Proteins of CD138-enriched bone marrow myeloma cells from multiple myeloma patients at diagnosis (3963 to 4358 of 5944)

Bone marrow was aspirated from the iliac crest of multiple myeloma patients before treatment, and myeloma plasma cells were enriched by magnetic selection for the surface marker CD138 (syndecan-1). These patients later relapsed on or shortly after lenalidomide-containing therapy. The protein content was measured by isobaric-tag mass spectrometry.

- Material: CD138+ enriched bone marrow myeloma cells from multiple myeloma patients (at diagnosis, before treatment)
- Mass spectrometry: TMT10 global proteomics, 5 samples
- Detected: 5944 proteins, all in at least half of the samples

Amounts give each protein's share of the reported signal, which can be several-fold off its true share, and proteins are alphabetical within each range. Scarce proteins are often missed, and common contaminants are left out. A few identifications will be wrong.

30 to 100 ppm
- ABCB8 Mitochondrial potassium channel ATP-binding subunit [Q9NUT2]
- ABCC1 Multidrug resistance-associated protein 1 [P33527]
- ABI3 ABI gene family member 3 [Q9P2A4]
- ABRAXAS1 BRCA1-A complex subunit Abraxas 1 [Q6UWZ7]
- ACTR8 Actin-related protein 8 [Q9H981]
- ACYP1 Acylphosphatase-1 [P07311]
- AFDN Afadin [P55196]
- AFG1L AFG1-like ATPase [Q8WV93]
- AFG2B ATPase family gene 2 protein homolog B [Q9BVQ7]
- AGMAT Guanidino acid hydrolase, mitochondrial [Q9BSE5]
- AKT1/AKT3 RAC-alpha serine/threonine-protein kinase [P31749]
- ALG13 UDP-N-acetylglucosamine transferase subunit ALG13 [Q9NP73]
- AMBP Protein AMBP [P02760]
- AMDHD2 N-acetylglucosamine-6-phosphate deacetylase [Q9Y303]
- ANAPC2 Anaphase-promoting complex subunit 2 [Q9UJX6]
- ANKRD17 Ankyrin repeat domain-containing protein 17 [O75179]
- ANKRD28 Serine/threonine-protein phosphatase 6 regulatory ankyrin repeat subunit A [O15084]
- ANKRD36C/ANKRD36B/ANKRD36 Ankyrin repeat domain-containing protein 36C [Q5JPF3]
- APP Amyloid-beta precursor protein [P05067]
- ARFRP1 ADP-ribosylation factor-related protein 1 [Q13795]
- ARHGAP5 Rho GTPase-activating protein 5 [Q13017]
- ARHGAP9 Rho GTPase-activating protein 9 [Q9BRR9]
- ARHGEF12 Rho guanine nucleotide exchange factor 12 [Q9NZN5]
- ARMC6 Armadillo repeat-containing protein 6 [Q6NXE6]
- ARPP19 cAMP-regulated phosphoprotein 19 [P56211]
- ASF1B Histone chaperone ASF1B [Q9NVP2]
- ATG4C Cysteine protease ATG4C [Q96DT6]
- ATP11B Phospholipid-transporting ATPase IF [Q9Y2G3]
- ATP11C Phospholipid-transporting ATPase IG [Q8NB49]
- ATP6V1D V-type proton ATPase subunit D [Q9Y5K8]
- ATP6V1G1/ATP6V1G2 V-type proton ATPase subunit G 1 [O75348]
- ATP8A2/ATP8B4/ATP8B3 Phospholipid-transporting ATPase IB [Q9NTI2]
- BANP Protein BANP [Q8N9N5]
- BCL10 B-cell lymphoma/leukemia 10 [O95999]
- BOLA1 BolA-like protein 1 [Q9Y3E2]
- BORCS5 BLOC-1-related complex subunit 5 [Q969J3]
- BRAT1 Integrator complex assembly factor BRAT1 [Q6PJG6]
- BTF3 Transcription factor BTF3 [P20290]
- BUB1B Mitotic checkpoint serine/threonine-protein kinase BUB1 beta [O60566]
- C17orf75 Protein Njmu-R1 [Q9HAS0]
- C1orf174 UPF0688 protein C1orf174 [Q8IYL3]
- C1QBP Complement component 1 Q subcomponent-binding protein, mitochondrial [Q07021]
- C2orf49 Ashwin [Q9BVC5]
- C8orf82 UPF0598 protein C8orf82 [Q6P1X6]
- CA3 Carbonic anhydrase 3 [P07451]
- CABIN1 Calcineurin-binding protein cabin-1 [Q9Y6J0]
- CADPS2/CADPS Calcium-dependent secretion activator 2 [Q86UW7]
- CAMSAP1 Calmodulin-regulated spectrin-associated protein 1 [Q5T5Y3]
- CARD19 Caspase recruitment domain-containing protein 19 [Q96LW7]
- CARHSP1 Calcium-regulated heat-stable protein 1 [Q9Y2V2]
- CAV1/CAV3 Caveolin-1 [Q03135]
- CBX8 Chromobox protein homolog 8 [Q9HC52]
- CCDC186 Coiled-coil domain-containing protein 186 [Q7Z3E2]
- CCDC61 Centrosomal protein CCDC61 [Q9Y6R9]
- CD14 Monocyte differentiation antigen CD14 [P08571]
- CDC123 Translation initiation factor eIF2 assembly protein [O75794]
- CDCA8 Borealin [Q53HL2]
- CDK5RAP2 CDK5 regulatory subunit-associated protein 2 [Q96SN8]
- CDKN2C Cyclin-dependent kinase 4 inhibitor C [P42773]
- CDS2 Phosphatidate cytidylyltransferase 2 [O95674]
- CDYL Chromodomain Y-like protein [Q9Y232]
- CEP135 Centrosomal protein of 135 kDa [Q66GS9]
- CEP57 Centrosomal protein of 57 kDa [Q86XR8]
- CERS6/CERS5 Ceramide synthase 6 [Q6ZMG9]
- CHCHD6 MICOS complex subunit MIC25 [Q9BRQ6]
- CHD1L Chromodomain-helicase-DNA-binding protein 1-like [Q86WJ1]
- CHIT1 Chitotriosidase-1 [Q13231]
- CHMP7 Charged multivesicular body protein 7 [Q8WUX9]
- CHUK Inhibitor of nuclear factor kappa-B kinase subunit alpha [O15111]
- CIAO1 Probable cytosolic iron-sulfur protein assembly protein CIAO1 [O76071]
- CNRIP1 CB1 cannabinoid receptor-interacting protein 1 [Q96F85]
- COMMD5 COMM domain-containing protein 5 [Q9GZQ3]
- COMMD8 COMM domain-containing protein 8 [Q9NX08]
- COMMD9 COMM domain-containing protein 9 [Q9P000]
- COPZ1 Coatomer subunit zeta-1 [P61923]
- COQ8B Atypical kinase COQ8B, mitochondrial [Q96D53]
- COX15 Heme A synthase COX15 [Q7KZN9]
- COX18 Cytochrome c oxidase assembly protein COX18, mitochondrial [Q8N8Q8]
- COX7C Cytochrome c oxidase subunit 7C, mitochondrial [P15954]
- CPLANE1 Ciliogenesis and planar polarity effector 1 [Q9H799]
- CRELD1 Protein disulfide isomerase CRELD1 [Q96HD1]
- CSNK1G1/CSNK1G2/CSNK1G3 Casein kinase I isoform gamma-1 [Q9HCP0]
- CST3 Cystatin-C [P01034]
- CXXC1 CXXC-type zinc finger protein 1 [Q9P0U4]
- DCAF7 DDB1- and CUL4-associated factor 7 [P61962]
- DDB2 DNA damage-binding protein 2 [Q92466]
- DDX20 Probable ATP-dependent RNA helicase DDX20 [Q9UHI6]
- DDX51 ATP-dependent RNA helicase DDX51 [Q8N8A6]
- DERPC Decreased expression in renal and prostate cancer protein [P0CG12]
- DLG1 Disks large homolog 1 [Q12959]
- DLGAP4 Disks large-associated protein 4 [Q9Y2H0]
- DNAJB2 DnaJ homolog subfamily B member 2 [P25686]
- DNAJC5 DnaJ homolog subfamily C member 5 [Q9H3Z4]
- DNPH1 5-hydroxymethyl-dUMP N-hydrolase [O43598]
- DOCK10 Dedicator of cytokinesis protein 10 [Q96BY6]
- DUS1L tRNA-dihydrouridine(16/17) synthase [NAD(P)(+)]-like [Q6P1R4]
- DYM Dymeclin [Q7RTS9]
- E2F4 Transcription factor E2F4 [Q16254]
- EDEM1 ER degradation-enhancing alpha-mannosidase-like protein 1 [Q92611]
- EHMT2 Histone-lysine N-methyltransferase EHMT2 [Q96KQ7]
- EIF1AD Probable RNA-binding protein EIF1AD [Q8N9N8]
- EIF4E2 Eukaryotic translation initiation factor 4E type 2 [O60573]
- EMB Embigin [Q6PCB8]
- EMC9 ER membrane protein complex subunit 9 [Q9Y3B6]
- ENO3 Beta-enolase [P13929]
- ERGIC2 Endoplasmic reticulum-Golgi intermediate compartment protein 2 [Q96RQ1]
- F11R Junctional adhesion molecule A [Q9Y624]
- FAM162A Protein FAM162A [Q96A26]
- FAM98A Protein FAM98A [Q8NCA5]
- FASTKD2 FAST kinase domain-containing protein 2, mitochondrial [Q9NYY8]
- FAU Ubiquitin-like FUBI-ribosomal protein eS30 fusion protein [P62861]
- FBLL1 RNA 2'-O-methyltransferase FBLL1 [A6NHQ2]
- FBXL20/FBXL2 F-box/LRR-repeat protein 20 [Q96IG2]
- FBXL8 F-box/LRR-repeat protein 8 [Q96CD0]
- FCER2 Low affinity immunoglobulin epsilon Fc receptor [P06734]
- FCGR2B/FCGR2C Low affinity immunoglobulin gamma Fc region receptor II-b [P31994]
- FCHSD2 F-BAR and double SH3 domains protein 2 [O94868]
- FGD2 FYVE, RhoGEF and PH domain-containing protein 2 [Q7Z6J4]
- FHIP2A/FHIP2B FHF complex subunit HOOK interacting protein 2A [Q5W0V3]
- FIS1 Mitochondrial fission 1 protein [Q9Y3D6]
- FOXK2/FOXL2 Forkhead box protein K2 [Q01167]
- FYTTD1 UAP56-interacting factor [Q96QD9]
- GADD45GIP1 Large ribosomal subunit protein mL64 [Q8TAE8]
- GALE UDP-glucose 4-epimerase [Q14376]
- GALNT1 Polypeptide N-acetylgalactosaminyltransferase 1 [Q10472]
- GALNT6/GALNT3 Polypeptide N-acetylgalactosaminyltransferase 6 [Q8NCL4]
- GALT Galactose-1-phosphate uridylyltransferase [P07902]
- GATB Glutamyl-tRNA(Gln) amidotransferase subunit B, mitochondrial [O75879]
- GDAP2 Ganglioside-induced differentiation-associated protein 2 [Q9NXN4]
- GGT1/GGT3P/GGT2P Glutathione hydrolase 1 proenzyme [P19440]
- GIMAP1 GTPase IMAP family member 1 [Q8WWP7]
- GK/GK3 Glycerol kinase [P32189]
- GLE1 mRNA export factor GLE1 [Q53GS7]
- GMFB Glia maturation factor beta [P60983]
- GNAQ/GNA11/GNA14 Guanine nucleotide-binding protein G(q) subunit alpha [P50148]
- GPCPD1 Glycerophosphocholine phosphodiesterase GPCPD1 [Q9NPB8]
- GTF3C3 General transcription factor 3C polypeptide 3 [Q9Y5Q9]
- GZMA Granzyme A [P12544]
- HCCS Holocytochrome c-type synthase [P53701]
- HDAC7 Histone deacetylase 7 [Q8WUI4]
- HEATR3 HEAT repeat-containing protein 3 [Q7Z4Q2]
- HMG20A High mobility group protein 20A [Q9NP66]
- HVCN1 Voltage-gated hydrogen channel 1 [Q96D96]
- ICAM2 Intercellular adhesion molecule 2 [P13598]
- IFI30 Gamma-interferon-inducible lysosomal thiol reductase [P13284]
- IGKV2D-29 Immunoglobulin kappa variable 2D-29 [A0A075B6S2]
- IMP3 U3 small nucleolar ribonucleoprotein protein IMP3 [Q9NV31]
- INPP5B Type II inositol 1,4,5-trisphosphate 5-phosphatase [P32019]
- INTS7 Integrator complex subunit 7 [Q9NVH2]
- ITCH E3 ubiquitin-protein ligase Itchy homolog [Q96J02]
- ITGAX Integrin alpha-X [P20702]
- IVNS1ABP Influenza virus NS1A-binding protein [Q9Y6Y0]
- JPT1 Jupiter microtubule associated homolog 1 [Q9UK76]
- KAT8 Histone acetyltransferase KAT8 [Q9H7Z6]
- KATNAL1 Katanin p60 ATPase-containing subunit A-like 1 [Q9BW62]
- KIAA1191 Putative monooxygenase p33MONOX [Q96A73]
- KIAA2013 Uncharacterized protein KIAA2013 [Q8IYS2]
- KIF2C/KIF2B Kinesin-like protein KIF2C [Q99661]
- KMT2D Histone-lysine N-methyltransferase 2D [O14686]
- KNG1 Kininogen-1 [P01042]
- LAMC1 Laminin subunit gamma-1 [P11047]
- LANCL2 LanC-like protein 2 [Q9NS86]
- LENG1 Leukocyte receptor cluster member 1 [Q96BZ8]
- LIN54 Protein lin-54 homolog [Q6MZP7]
- LRRC45 Leucine-rich repeat-containing protein 45 [Q96CN5]
- LRRK2 Leucine-rich repeat serine/threonine-protein kinase 2 [Q5S007]
- LYSMD2/LYSMD1 LysM and putative peptidoglycan-binding domain-containing protein 2 [Q8IV50]
- MAP2 Microtubule-associated protein 2 [P11137]
- MAP3K2/MAP3K3 Mitogen-activated protein kinase kinase kinase 2 [Q9Y2U5]
- MAP3K7 Mitogen-activated protein kinase kinase kinase 7 [O43318]
- MAP4K5 Mitogen-activated protein kinase kinase kinase kinase 5 [Q9Y4K4]
- MAPRE3 Microtubule-associated protein RP/EB family member 3 [Q9UPY8]
- MARK3 MAP/microtubule affinity-regulating kinase 3 [P27448]
- MED10 Mediator of RNA polymerase II transcription subunit 10 [Q9BTT4]
- MED14 Mediator of RNA polymerase II transcription subunit 14 [O60244]
- MED18 Mediator of RNA polymerase II transcription subunit 18 [Q9BUE0]
- MED20 Mediator of RNA polymerase II transcription subunit 20 [Q9H944]
- MED24 Mediator of RNA polymerase II transcription subunit 24 [O75448]
- MEF2B Myocyte-specific enhancer factor 2B [Q02080]
- MEN1 Menin [O00255]
- MGA MAX gene-associated protein [Q8IWI9]
- MGME1 Mitochondrial genome maintenance exonuclease 1 [Q9BQP7]
- MGST1 Microsomal glutathione S-transferase 1 [P10620]
- MICOS10 MICOS complex subunit MIC10 [Q5TGZ0]
- MIER1 Mesoderm induction early response protein 1 [Q8N108]
- MIPEP Mitochondrial intermediate peptidase [Q99797]
- MMAA Methylmalonic aciduria type A protein, mitochondrial [Q8IVH4]
- MNAT1 CDK-activating kinase assembly factor MAT1 [P51948]
- MORC2 ATPase MORC2 [Q9Y6X9]
- MPDU1 Mannose-P-dolichol utilization defect 1 protein [O75352]
- MRM1 rRNA methyltransferase 1, mitochondrial [Q6IN84]
- MRPS11 Small ribosomal subunit protein uS11m [P82912]
- MRPS15 Small ribosomal subunit protein uS15m [P82914]
- MTHFR Methylenetetrahydrofolate reductase (NADPH) [P42898]
- MTHFS 5-formyltetrahydrofolate cyclo-ligase [P49914]
- MTMR10 Myotubularin-related protein 10 [Q9NXD2]
- MTRES1 Mitochondrial transcription rescue factor 1 [Q9P0P8]
- MTX3 Metaxin-3 [Q5HYI7]
- MYH11 Myosin-11 [P35749]
- MYH14 Myosin-14 [Q7Z406]
- NCOR2 Nuclear receptor corepressor 2 [Q9Y618]
- NDE1 Nuclear distribution protein nudE homolog 1 [Q9NXR1]
- NDRG3 Protein NDRG3 [Q9UGV2]
- NDUFAF5 Arginine-hydroxylase NDUFAF5, mitochondrial [Q5TEU4]
- NDUFB5 NADH dehydrogenase [ubiquinone] 1 beta subcomplex subunit 5, mitochondrial [O43674]
- NECAP2 Adaptin ear-binding coat-associated protein 2 [Q9NVZ3]
- NEK1 Serine/threonine-protein kinase Nek1 [Q96PY6]
- NEK7 Serine/threonine-protein kinase Nek7 [Q8TDX7]
- NELFE Negative elongation factor E [P18615]
- NEU1 Sialidase-1 [Q99519]
- NKAP/NKAPL NF-kappa-B-activating protein [Q8N5F7]
- NME7 Nucleoside diphosphate kinase homolog 7 [Q9Y5B8]
- NMNAT3 Nicotinamide/nicotinic acid mononucleotide adenylyltransferase 3 [Q96T66]
- NOL10 Nucleolar protein 10 [Q9BSC4]
- NRBF2 Nuclear receptor-binding factor 2 [Q96F24]
- NRBP1 Nuclear receptor-binding protein [Q9UHY1]
- NSD3 Histone-lysine N-methyltransferase NSD3 [Q9BZ95]
- NSMCE1 Non-structural maintenance of chromosomes element 1 homolog [Q8WV22]
- NT5DC2 5'-nucleotidase domain-containing protein 2 [Q9H857]
- NTHL1 Endonuclease III-like protein 1 [P78549]
- NUB1 NEDD8 ultimate buster 1 [Q9Y5A7]
- NUBP2 Cytosolic Fe-S cluster assembly factor NUBP2 [Q9Y5Y2]
- NUDT21 Cleavage and polyadenylation specificity factor subunit 5 [O43809]
- NUDT4/NUDT11/NUDT10 Diphosphoinositol polyphosphate phosphohydrolase 2 [Q9NZJ9]
- NUDT8 Mitochondrial coenzyme A diphosphatase NUDT8 [Q8WV74]
- OSBPL5 Oxysterol binding protein like 5 [E9PNH0]
- PABIR1 PPP2R1A-PPP2R2A-interacting phosphatase regulator 1 [Q96E09]
- PARP12 Protein mono-ADP-ribosyltransferase PARP12 [Q9H0J9]
- PAXBP1 PAX3- and PAX7-binding protein 1 [Q9Y5B6]
- PCLAF PCNA-associated factor [Q15004]
- PEA15 Astrocytic phosphoprotein PEA-15 [Q15121]
- PFDN4 Prefoldin subunit 4 [Q9NQP4]
- PFKFB2/PFKFB1 6-phosphofructo-2-kinase/fructose-2,6-bisphosphatase 2 [O60825]
- PHF8 Histone lysine demethylase PHF8 [Q9UPP1]
- PIK3CD Phosphatidylinositol 4,5-bisphosphate 3-kinase catalytic subunit delta isoform [O00329]
- PLOD1 Procollagen-lysine,2-oxoglutarate 5-dioxygenase 1 [Q02809]
- POLD3 DNA polymerase delta subunit 3 [Q15054]
- POLR2J3/POLR2J2/POLR2J DNA-directed RNA polymerase II subunit RPB11-b2 [Q9H1A7]
- POLRMT DNA-directed RNA polymerase, mitochondrial [O00411]
- PON2 Serum paraoxonase/arylesterase 2 [Q15165]
- POP1 Ribonucleases P/MRP protein subunit POP1 [Q99575]
- POU2F2 POU domain, class 2, transcription factor 2 [P09086]
- PPFIBP2 Liprin-beta-2 [Q8ND30]
- PPP2R5C Serine/threonine-protein phosphatase 2A 56 kDa regulatory subunit gamma isoform [Q13362]
- PRDM1 PR domain zinc finger protein 1 [O75626]
- PRKRIP1 PRKR-interacting protein 1 [Q9H875]
- PRPF38A Pre-mRNA-splicing factor 38A [Q8NAV1]
- PRR12 Proline-rich protein 12 [Q9ULL5]
- PRR15 Proline-rich protein 15 [Q8IV56]
- PRUNE1 Exopolyphosphatase PRUNE1 [Q86TP1]
- PSD4 PH and SEC7 domain-containing protein 4 [Q8NDX1]
- PTBP3 Polypyrimidine tract-binding protein 3 [O95758]
- PUS7L Pseudouridylate synthase PUS7L [Q9H0K6]
- PXK PX domain-containing protein kinase-like protein [Q7Z7A4]
- QSOX1 Sulfhydryl oxidase 1 [O00391]
- RAB29 Ras-related protein Rab-7L1 [O14966]
- RAB33B/RAB33A Ras-related protein Rab-33B [Q9H082]
- RAB43 Ras-related protein Rab-43 [Q86YS6]
- RALB Ras-related protein Ral-B [P11234]
- RALGAPB Ral GTPase-activating protein subunit beta [Q86X10]
- RAPGEF2 Rap guanine nucleotide exchange factor 2 [Q9Y4G8]
- RASSF5 Ras association domain-containing protein 5 [Q8WWW0]
- RBM33 RNA-binding protein 33 [Q96EV2]
- RBM7 RNA-binding protein 7 [Q9Y580]
- RBPJ Recombining binding protein suppressor of hairless [Q06330]
- REPS2 RalBP1-associated Eps domain-containing protein 2 [Q8NFH8]
- REXO4 RNA exonuclease 4 [Q9GZR2]
- RGL2 Ral guanine nucleotide dissociation stimulator-like 2 [O15211]
- RGS18 Regulator of G-protein signaling 18 [Q9NS28]
- RNF14 E3 ubiquitin-protein ligase RNF14 [Q9UBS8]
- RNF7 RING-box protein 2 [Q9UBF6]
- RPS6KA5 Ribosomal protein S6 kinase alpha-5 [O75582]
- RSBN1 Lysine-specific demethylase 9 [Q5VWQ0]
- RSRC2 Arginine/serine-rich coiled-coil protein 2 [Q7L4I2]
- SAP30BP SAP30-binding protein [Q9UHR5]
- SARNP SAP domain-containing ribonucleoprotein [P82979]
- SCYL3 Protein-associating with the carboxyl-terminal domain of ezrin [Q8IZE3]
- SDHC Succinate dehydrogenase cytochrome b560 subunit, mitochondrial [Q99643]
- SEPTIN11 Septin-11 [Q9NVA2]
- SFSWAP Splicing factor, suppressor of white-apricot homolog [Q12872]
- SH2B2 SH2B adapter protein 2 [O14492]
- SLAMF1 Signaling lymphocytic activation molecule [Q13291]
- SLC16A3 Monocarboxylate transporter 4 [O15427]
- SLC30A1 Proton-coupled zinc antiporter SLC30A1 [Q9Y6M5]
- SLC30A7 Zinc transporter 7 [Q8NEW0]
- SMAD4 Mothers against decapentaplegic homolog 4 [Q13485]
- SMAP Small acidic protein [O00193]
- SMAP1 Stromal membrane-associated protein 1 [Q8IYB5]
- SMG1 Serine/threonine-protein kinase SMG1 [Q96Q15]
- SMNDC1 Survival of motor neuron-related-splicing factor 30 [O75940]
- SNX15 Sorting nexin-15 [Q9NRS6]
- SNX9 Sorting nexin-9 [Q9Y5X1]
- SOAT1 Sterol O-acyltransferase 1 [P35610]
- SORL1 Sortilin-related receptor [Q92673]
- SORT1 Sortilin [Q99523]
- SPAG7 Sperm-associated antigen 7 [O75391]
- SPAST Spastin [Q9UBP0]
- SPG11 Spatacsin [Q96JI7]
- SRFBP1 Serum response factor-binding protein 1 [Q8NEF9]
- SRPK2 SRSF protein kinase 2 [P78362]
- SS18 Protein SSXT [Q15532]
- SSR4 Translocon-associated protein subunit delta [P51571]
- STARD5 StAR-related lipid transfer protein 5 [Q9NSY2]
- STAT6 Signal transducer and activator of transcription 6 [P42226]
- STAU2 Double-stranded RNA-binding protein Staufen homolog 2 [Q9NUL3]
- STRIP1/STRIP2 Striatin-interacting protein 1 [Q5VSL9]
- SUZ12 Polycomb protein SUZ12 [Q15022]
- SYNGR1 Synaptogyrin-1 [O43759]
- TADA3 Transcriptional adapter 3 [O75528]
- TAF12 Transcription initiation factor TFIID subunit 12 [Q16514]
- TAF9/TAF9B Transcription initiation factor TFIID subunit 9 [Q16594]
- TAOK2 Serine/threonine-protein kinase TAO2 [Q9UL54]
- TASOR2 Protein TASOR 2 [Q5VWN6]
- TBC1D10B TBC1 domain family member 10B [Q4KMP7]
- TCEAL3/TCEAL6/TCEAL5 Transcription elongation factor A protein-like 3 [Q969E4]
- TCF20 Transcription factor 20 [Q9UGU0]
- TCF3 Transcription factor E2-alpha [P15923]
- TENT5C Terminal nucleotidyltransferase 5C [Q5VWP2]
- THAP12 52 kDa repressor of the inhibitor of the protein kinase [O43422]
- THOC7 THO complex subunit 7 [Q6I9Y2]
- TIMM10B Mitochondrial import inner membrane translocase subunit Tim10 B [Q9Y5J6]
- TIMM29 Mitochondrial import inner membrane translocase subunit Tim29 [Q9BSF4]
- TLN2 Talin-2 [Q9Y4G6]
- TMED8 Protein TMED8 [Q6PL24]
- TMEM192 Transmembrane protein 192 [Q8IY95]
- TNFAIP2 Tumor necrosis factor alpha-induced protein 2 [Q03169]
- TOE1 Target of EGR1 protein 1 [Q96GM8]
- TOMM40 Mitochondrial import receptor subunit TOM40 homolog [O96008]
- TOMM7 Mitochondrial import receptor subunit TOM7 homolog [Q9P0U1]
- TOPBP1 DNA topoisomerase 2-binding protein 1 [Q92547]
- TRAPPC5 Trafficking protein particle complex subunit 5 [Q8IUR0]
- TRIOBP TRIO and F-actin-binding protein [Q9H2D6]
- TRIP10 Cdc42-interacting protein 4 [Q15642]
- TRMT112 Multifunctional methyltransferase subunit TRM112-like protein [Q9UI30]
- TRPT1 tRNA 2'-phosphotransferase 1 [Q86TN4]
- TTC27 Tetratricopeptide repeat protein 27 [Q6P3X3]
- TTN Titin [Q8WZ42]
- TUBA8 Tubulin alpha-8 chain [Q9NY65]
- UAP1L1 UDP-N-acetylhexosamine pyrophosphorylase-like protein 1 [Q3KQV9]
- UBE2Q1/UBE2Q2 Ubiquitin-conjugating enzyme E2 Q1 [Q7Z7E8]
- UBE2T Ubiquitin-conjugating enzyme E2 T [Q9NPD8]
- UCKL1 Uridine-cytidine kinase-like 1 [Q9NWZ5]
- UFSP2 Ufm1-specific protease 2 [Q9NUQ7]
- UGT2B17/UGT2B15 UDP-glucuronosyltransferase 2B17 [O75795]
- URI1 Unconventional prefoldin RPB5 interactor 1 [O94763]
- USF1 Upstream stimulatory factor 1 [P22415]
- USP16 Ubiquitin carboxyl-terminal hydrolase 16 [Q9Y5T5]
- USP36 Ubiquitin carboxyl-terminal hydrolase 36 [Q9P275]
- UTP3 Something about silencing protein 10 [Q9NQZ2]
- UTP4 U3 small nucleolar RNA-associated protein 4 homolog [Q969X6]
- VARS2 Valine--tRNA ligase, mitochondrial [B7ZL25]
- VCAN Versican core protein [P13611]
- VPS72 Vacuolar protein sorting-associated protein 72 homolog [Q15906]
- VTI1A Vesicle transport through interaction with t-SNAREs homolog 1A [Q96AJ9]
- WDR26 WD repeat-containing protein 26 [Q9H7D7]
- WRNIP1 ATPase WRNIP1 [Q96S55]
- YEATS4 YEATS domain-containing protein 4 [O95619]
- YJU2 Splicing factor YJU2 [Q9BW85]
- YTHDF1 YTH domain-containing family protein 1 [Q9BYJ9]
- ZFAND6 AN1-type zinc finger protein 6 [Q6FIF0]
- ZFTRAF1 Zinc finger TRAF-type-containing protein 1 [P0DTL6]
- ZNF185 Zinc finger protein 185 [O15231]
- ZNF22 Zinc finger protein 22 [P17026]
- ZNF24 Zinc finger protein 24 [P17028]
- ZNF512 Zinc finger protein 512 [Q96ME7]
- ZNF592 Zinc finger protein 592 [Q92610]
- ZNF598 E3 ubiquitin-protein ligase ZNF598 [Q86UK7]
- ZNF800 Zinc finger protein 800 [Q2TB10]

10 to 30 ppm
- AAMDC Mth938 domain-containing protein [Q9H7C9]
- ATF2 Cyclic AMP-dependent transcription factor ATF-2 [P15336]
- BCS1L Mitochondrial chaperone BCS1 [Q9Y276]
- CD177 CD177 antigen [Q8N6Q3]
- CEP97 Centrosomal protein of 97 kDa [Q8IW35]
- CHLSN Protein cholesin [Q9BRJ6]
- DAGLB Diacylglycerol lipase-beta [Q8NCG7]
- GNB1L Guanine nucleotide-binding protein subunit beta-like protein 1 [Q9BYB4]
- GTF2A2 Transcription initiation factor IIA subunit 2 [P52657]
- HECA Headcase protein homolog [Q9UBI9]
- LDLRAP1 Low density lipoprotein receptor adapter protein 1 [Q5SW96]
- LY9 T-lymphocyte surface antigen Ly-9 [Q9HBG7]
- MGMT Methylated-DNA--protein-cysteine methyltransferase [P16455]
- MICU1 Calcium uptake protein 1, mitochondrial [Q9BPX6]
- NSUN5/NSUN5P2/NSUN5P1 28S rRNA (cytosine-C(5))-methyltransferase [Q96P11]
- NTAN1 Protein N-terminal asparagine amidohydrolase [Q96AB6]
- PDCD6 Programmed cell death protein 6 [O75340]
- RABGEF1 Rab5 GDP/GTP exchange factor [Q9UJ41]
- RAD9A Cell cycle checkpoint control protein RAD9A [Q99638]
- SP140 Nuclear body protein SP140 [Q13342]
- TAPBPL Tapasin-related protein [Q9BX59]
- TIMM22 Mitochondrial import inner membrane translocase subunit Tim22 [Q9Y584]
- TK2 Thymidine kinase 2, mitochondrial [O00142]
- VMA12 Vacuolar ATPase assembly protein VMA12 [Q8N511]
- WDR17 WD repeat-containing protein 17 [Q8IZU2]
- ZFYVE19 Abscission/NoCut checkpoint regulator [Q96K21]
- ZNF668 Zinc finger protein 668 [Q96K58]
- ZNF830 Zinc finger protein 830 [Q96NB3]